Deubiquitination-protection protein dph1 (NCU03028), Neurospora crassa

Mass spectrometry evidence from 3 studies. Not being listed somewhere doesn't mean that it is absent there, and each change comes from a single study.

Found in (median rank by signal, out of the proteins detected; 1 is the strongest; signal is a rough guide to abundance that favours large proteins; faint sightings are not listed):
- cultured cells — #1200 of 3200 (2 studies, 1200 to 1300)
- conidia — #1600 of 3600 (1 study)
- mycelium — #1900 of 3600 (1 study)